# WD repeat-containing protein 55 (WDR55) in Sus scrofa [F1RGE2]

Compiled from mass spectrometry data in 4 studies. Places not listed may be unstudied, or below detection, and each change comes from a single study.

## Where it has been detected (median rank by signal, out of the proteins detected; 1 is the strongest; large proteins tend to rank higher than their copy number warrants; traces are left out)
jejunum | rank 1200 of 3500 (1 study)
distal colon | rank 1300 of 3200 (1 study)
cecum | rank 1500 of 3500 (1 study)
duodenum | rank 1700 of 3500 (1 study)
proximal colon | rank 2400 of 3500 (1 study)
liver | rank 3700 of 5600 (1 study)
anterior pituitary cells | rank 4100 of 6400 (1 study)
pancreatic ductal organoids | rank 5000 of 8300 (1 study)